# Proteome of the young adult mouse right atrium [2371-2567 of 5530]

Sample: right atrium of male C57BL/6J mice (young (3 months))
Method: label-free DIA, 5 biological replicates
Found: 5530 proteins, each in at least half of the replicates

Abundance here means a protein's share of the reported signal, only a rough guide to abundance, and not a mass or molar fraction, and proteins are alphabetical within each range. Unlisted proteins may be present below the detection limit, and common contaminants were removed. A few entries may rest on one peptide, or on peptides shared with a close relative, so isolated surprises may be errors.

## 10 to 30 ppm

| gene | protein id | name |
| --- | --- | --- |
| Aacs | Q9D2R0 | Acetoacetyl-CoA synthetase |
| Aak1 | Q3UHJ0 | AP2-associated protein kinase 1 |
| Aars2 | Q14CH7 | Alanine--tRNA ligase, mitochondrial |
| Acot11 | Q8VHQ9 | Acyl-coenzyme A thioesterase 11 |
| Acox3 | Q9EPL9 | Peroxisomal acyl-coenzyme A oxidase 3 |
| Actl6a | Q9Z2N8 | Actin-like protein 6A |
| Ago1 | Q8CJG1 | Protein argonaute-1 |
| Ago3 | Q8CJF9 | Protein argonaute-3 |
| Agps | Q8C0I1 | Alkyldihydroxyacetonephosphate synthase, peroxisomal |
| Akr1b8 | P45377 | Aldose reductase-related protein 2 |
| Alpl | P09242 | Alkaline phosphatase, tissue-nonspecific isozyme |
| Ankfy1 | Q810B6 | Rabankyrin-5 |
| Ano10 | Q8BH79 | Anoctamin-10 |
| Arhgef6 | Q8K4I3 | Rho guanine nucleotide exchange factor 6 |
| Arpin | Q9D0A3 | Arpin |
| Arrb1 | Q8BWG8 | Beta-arrestin-1 |
| Atl2 | Q6PA06 | Atlastin-2 |
| Atp2a3 | Q64518 | Sarcoplasmic/endoplasmic reticulum calcium ATPase 3 |
| Bst2 | Q8R2Q8 | Bone marrow stromal antigen 2 |
| Ccar2 | Q8VDP4 | Cell cycle and apoptosis regulator protein 2 |
| Ccdc50 | Q810U5 | Coiled-coil domain-containing protein 50 |
| Cd82 | P40237 | CD82 antigen |
| Cdc16 | Q8R349 | Cell division cycle protein 16 homolog |
| Cmya5 | Q70KF4 | Cardiomyopathy-associated protein 5 |
| Cpne5 | Q8JZW4 | Copine-5 |
| Cpsf3 | Q9QXK7 | Cleavage and polyadenylation specificity factor subunit 3 |
| Crot | Q9DC50 | Peroxisomal carnitine O-octanoyltransferase |
| Csnk1g1 | Q8BTH8 | Casein kinase I isoform gamma-1 |
| Dcun1d2 | Q8BZJ7 | DCN1-like protein 2 |
| Ddo | Q922Z0 | D-aspartate oxidase |
| Ddt | O35215 | D-dopachrome decarboxylase |
| Dennd4c | A6H8H2 | DENN domain-containing protein 4C |
| Dhrs7 | Q9CXR1 | Dehydrogenase/reductase SDR family member 7 |
| Diaph1 | O08808 | Protein diaphanous homolog 1 |
| Dip2b | Q3UH60 | Disco-interacting protein 2 homolog B |
| Dlgap4 | B1AZP2 | Disks large-associated protein 4 |
| Dmtn | Q9WV69 | Dematin |
| Dpp9 | Q8BVG4 | Dipeptidyl peptidase 9 |
| Egln1 | Q91YE3 | Egl nine homolog 1 |
| Eif3f | Q9DCH4 | Eukaryotic translation initiation factor 3 subunit F |
| Eif3i | Q9QZD9 | Eukaryotic translation initiation factor 3 subunit I |
| Emc7 | Q9EP72 | Endoplasmic reticulum membrane protein complex subunit 7 |
| Emd | O08579 | Emerin |
| Eno2 | P17183 | Gamma-enolase |
| Epm2aip1 | Q8VEH5 | EPM2A-interacting protein 1 |
| Exoc8 | Q6PGF7 | Exocyst complex component 8 |
| Faf1 | P54731 | FAS-associated factor 1 |
| Fam3c | Q91VU0 | Protein FAM3C |
| Fastkd2 | Q922E6 | FAST kinase domain-containing protein 2, mitochondrial |
| Flad1 | Q8R123 | FAD synthase |
| Flot2 | Q60634 | Flotillin-2 |
| Ftl1 | P29391 | Ferritin light chain 1 |
| Galnt2 | Q6PB93 | Polypeptide N-acetylgalactosaminyltransferase 2 |
| Galt | Q03249 | Galactose-1-phosphate uridylyltransferase |
| Gba1 | P17439 | Lysosomal acid glucosylceramidase |
| Gclc | P97494 | Glutamate--cysteine ligase catalytic subunit |
| Gdpd1 | Q9CRY7 | Lysophospholipase D GDPD1 |
| Gfpt1 | P47856 | Glutamine--fructose-6-phosphate aminotransferase [isomerizing] 1 |
| Glb1 | P23780 | Beta-galactosidase |
| Gltp | Q9JL62 | Glycolipid transfer protein |
| Gmpr2 | Q99L27 | GMP reductase 2 |
| Golga5 | Q9QYE6 | Golgin subfamily A member 5 |
| Golt1b | Q9CR60 | Vesicle transport protein GOT1B |
| Gosr2 | O35166 | Golgi SNAP receptor complex member 2 |
| Gpld1 | O70362 | Phosphatidylinositol-glycan-specific phospholipase D |
| Gpt2 | Q8BGT5 | Alanine aminotransferase 2 |
| Grk2 | Q99MK8 | Beta-adrenergic receptor kinase 1 |
| Gsdmd | Q9D8T2 | Gasdermin-D |
| Gstm4 | Q8R5I6 | Glutathione S-transferase Mu 4 |
| Gtpbp1 | O08582 | GTP-binding protein 1 |
| Hmgb2 | P30681 | High mobility group protein B2 |
| Igbp1 | Q61249 | Immunoglobulin-binding protein 1 |
| Igkv12-41 | P01635 | Immunoglobulin kappa chain variable 12-41 |
| Iqca1 | Q9CUL5 | Dynein regulatory complex protein 11 |
| Isyna1 | Q9JHU9 | Inositol-3-phosphate synthase 1 |
| Itgav | P43406 | Integrin alpha-V |
| Klc1 | O88447 | Kinesin light chain 1 |
| Klc4 | Q9DBS5 | Kinesin light chain 4 |
| Lamtor3 | O88653 | Ragulator complex protein LAMTOR3 |
| Ldhd | Q7TNG8 | Probable D-lactate dehydrogenase, mitochondrial |
| Lgals1 | P16045 | Galectin-1 |
| Lipt2 | Q9D009 | Octanoyl-[acyl-carrier-protein]:protein N-octanoyltransferase LIPT2, mitochondrial |
| Lman2l | P59481 | VIP36-like protein |
| Lmod3 | E9QA62 | Leiomodin-3 |
| Lpin1 | Q91ZP3 | Phosphatidate phosphatase LPIN1 |
| Lrrc39 | Q8BGI7 | Leucine-rich repeat-containing protein 39 |
| Lrrc40 | Q9CRC8 | Leucine-rich repeat-containing protein 40 |
| Macf1 | Q9QXZ0 | Microtubule-actin cross-linking factor 1, isoforms 1/2/3/4 |
| Map1lc3a | Q91VR7 | Microtubule-associated protein 1 light chain 3 alpha |
| Mark2 | Q05512 | Serine/threonine-protein kinase MARK2 |
| Mcrip2 | Q9CQB2 | MAPK regulated corepressor interacting protein 2 |
| Mgrn1 | Q9D074 | E3 ubiquitin-protein ligase MGRN1 |
| Mical1 | Q8VDP3 | [F-actin]-monooxygenase MICAL1 |
| Mkrn2 | Q9ERV1 | E3 ubiquitin-protein ligase makorin-2 |
| Mlec | Q6ZQI3 | Malectin |
| Mospd1 | Q8VEL0 | Motile sperm domain-containing protein 1 |
| Mpdu1 | Q9R0Q9 | Mannose-P-dolichol utilization defect 1 protein |
| Mrpl20 | Q9CQL4 | Large ribosomal subunit protein bL20m |
| Mrpl33 | Q9CQP0 | Large ribosomal subunit protein bL33m |
| Mrpl41 | Q9CQN7 | Large ribosomal subunit protein mL41 |
| Mrps10 | Q80ZK0 | Small ribosomal subunit protein uS10m |
| Mrps11 | Q9DCA2 | Small ribosomal subunit protein uS11m |
| Mrps21 | P58059 | Small ribosomal subunit protein bS21m |
| Mrps27 | Q8BK72 | Small ribosomal subunit protein mS27 |
| Mrps7 | Q80X85 | Small ribosomal subunit protein uS7m |
| Mtor | Q9JLN9 | Serine/threonine-protein kinase mTOR |
| Nagk | Q9QZ08 | N-acetyl-D-glucosamine kinase |
| Nap1l4 | Q78ZA7 | Nucleosome assembly protein 1-like 4 |
| Ncbp2 | Q9CQ49 | Nuclear cap-binding protein subunit 2 |
| Ncoa5 | Q91W39 | Nuclear receptor coactivator 5 |
| Nln | Q91YP2 | Neurolysin, mitochondrial |
| Nos3 | P70313 | Nitric oxide synthase 3 |
| Npm1 | Q61937 | Nucleophosmin |
| Nrbp1 | Q99J45 | Nuclear receptor-binding protein |
| Nrp1 | P97333 | Neuropilin-1 |
| Nsun2 | Q1HFZ0 | RNA cytosine C(5)-methyltransferase NSUN2 |
| Nudt5 | Q9JKX6 | ADP-sugar pyrophosphatase |
| Numa1 | E9Q7G0 | Nuclear mitotic apparatus protein 1 |
| Numb | Q9QZS3 | Protein numb homolog |
| Nup35 | Q8R4R6 | Nucleoporin NUP35 |
| Oga | Q9EQQ9 | Protein O-GlcNAcase |
| Ogt | Q8CGY8 | UDP-N-acetylglucosamine--peptide N-acetylglucosaminyltransferase 110 kDa subunit |
| P01804 | P01804 | Ig heavy chain V-III region HPC76 |
| Parp3 | Q3ULW8 | Protein mono-ADP-ribosyltransferase PARP3 |
| Pars2 | Q8CFI5 | Probable proline--tRNA ligase, mitochondrial |
| Pde12 | Q3TIU4 | 2',5'-phosphodiesterase 12 |
| Pde1c | Q64338 | Dual specificity calcium/calmodulin-dependent 3',5'-cyclic nucleotide phosphodiesterase 1C |
| Pdf | S4R2K0 | Peptide deformylase, mitochondrial |
| Pfkfb1 | P70266 | 6-phosphofructo-2-kinase/fructose-2,6-bisphosphatase 1 |
| Pggt1b | Q8BUY9 | Geranylgeranyl transferase type-1 subunit beta |
| Phldb1 | Q6PDH0 | Pleckstrin homology-like domain family B member 1 |
| Pkn1 | P70268 | Serine/threonine-protein kinase N1 |
| Pkp4 | Q68FH0 | Plakophilin-4 |
| Plbd1 | Q8VCI0 | Phospholipase B-like 1 |
| Plekhf2 | Q91WB4 | Pleckstrin homology domain-containing family F member 2 |
| Plpp1 | Q61469 | Phospholipid phosphatase 1 |
| Plscr3 | Q9JIZ9 | Phospholipid scramblase 3 |
| Popdc1 | Q9ES83 | Popeye domain-containing protein 1 |
| Prepl | Q8C167 | Prolyl endopeptidase-like |
| Prpf6 | Q91YR7 | Pre-mRNA-processing factor 6 |
| Psmd4 | O35226 | 26S proteasome non-ATPase regulatory subunit 4 |
| Psmd5 | Q8BJY1 | 26S proteasome non-ATPase regulatory subunit 5 |
| Pspc1 | Q8R326 | Paraspeckle component 1 |
| Ptms | Q9D0J8 | Parathymosin |
| Ptpmt1 | Q66GT5 | Phosphatidylglycerophosphatase and protein-tyrosine phosphatase 1 |
| Qsox1 | Q8BND5 | Sulfhydryl oxidase 1 |
| Ralgapb | Q8BQZ4 | Ral GTPase-activating protein subunit beta |
| Ranbp2 | Q9ERU9 | E3 SUMO-protein ligase RanBP2 |
| Ranbp3 | Q9CT10 | Ran-binding protein 3 |
| Rprd1b | Q9CSU0 | Regulation of nuclear pre-mRNA domain-containing protein 1B |
| Rragc | Q99K70 | Ras-related GTP-binding protein C |
| Rwdd4 | Q9CPR1 | RWD domain-containing protein 4 |
| Saraf | Q8R3Q0 | Store-operated calcium entry-associated regulatory factor |
| Sart3 | Q9JLI8 | Spliceosome associated factor 3, U4/U6 recycling protein |
| Sdcbp | O08992 | Syntenin-1 |
| Sec61a1 | P61620 | Protein transport protein Sec61 subunit alpha isoform 1 |
| Serpinf1 | P97298 | Pigment epithelium-derived factor |
| Setd3 | Q91WC0 | Actin-histidine N-methyltransferase |
| Sf1 | Q64213 | Splicing factor 1 |
| Sft2d2 | Q8VD57 | Vesicle transport protein SFT2B |
| Sfxn3 | Q91V61 | Sideroflexin-3 |
| Sgce | O70258 | Epsilon-sarcoglycan |
| Sh3bgrl | Q9JJU8 | Adapter Sh3bgrl |
| Sh3bgrl2 | Q8BG73 | SH3 domain-binding glutamic acid-rich-like protein 2 |
| Skt | A2AQ25 | Sickle tail protein |
| Smad4 | P97471 | Mothers against decapentaplegic homolog 4 |
| Smc3 | Q9CW03 | Structural maintenance of chromosomes protein 3 |
| Sort1 | Q6PHU5 | Sortilin |
| Sra1 | Q80VJ2 | Steroid receptor RNA activator 1 |
| Stim1 | P70302 | Stromal interaction molecule 1 |
| Stk11 | Q9WTK7 | Serine/threonine-protein kinase STK11 |
| Stk38l | Q7TSE6 | Serine/threonine-protein kinase 38-like |
| Strn | O55106 | Striatin |
| Stx12 | Q9ER00 | Syntaxin-12 |
| Tacc1 | Q6Y685 | Transforming acidic coiled-coil-containing protein 1 |
| Tamm41 | Q3TUH1 | Phosphatidate cytidylyltransferase, mitochondrial |
| Thrap3 | Q569Z6 | Thyroid hormone receptor-associated protein 3 |
| Thumpd1 | Q99J36 | THUMP domain-containing protein 1 |
| Thyn1 | Q91YJ3 | Thymocyte nuclear protein 1 |
| Tjp2 | Q9Z0U1 | Tight junction protein 2 |
| Tmed5 | Q9CXE7 | Transmembrane emp24 domain-containing protein 5 |
| Tprg1l | Q9DBS2 | Tumor protein p63-regulated gene 1-like protein |
| Tra2a | Q6PFR5 | Transformer-2 protein homolog alpha |
| Triqk | B2B9E1 | Triple QxxK/R motif-containing protein |
| Twf1 | Q91YR1 | Twinfilin-1 |
| Uap1 | Q91YN5 | UDP-N-acetylhexosamine pyrophosphorylase |
| Ublcp1 | Q8BGR9 | Ubiquitin-like domain-containing CTD phosphatase 1 |
| Uck1 | P52623 | Uridine-cytidine kinase 1 |
| Usp4 | P35123 | Ubiquitin carboxyl-terminal hydrolase 4 |
| Usp7 | Q6A4J8 | Ubiquitin carboxyl-terminal hydrolase 7 |
| Vps16 | Q920Q4 | Vacuolar protein sorting-associated protein 16 homolog |
| Vps45 | P97390 | Vacuolar protein sorting-associated protein 45 |
| Vrk1 | Q80X41 | Serine/threonine-protein kinase VRK1 |
| Wdsub1 | Q9D0I6 | WD repeat, SAM and U-box domain-containing protein 1 |
| Wipf1 | Q8K1I7 | WAS/WASL-interacting protein family member 1 |
| Wwp2 | Q9DBH0 | NEDD4-like E3 ubiquitin-protein ligase WWP2 |
| Xirp1 | O70373 | Xin actin-binding repeat-containing protein 1 |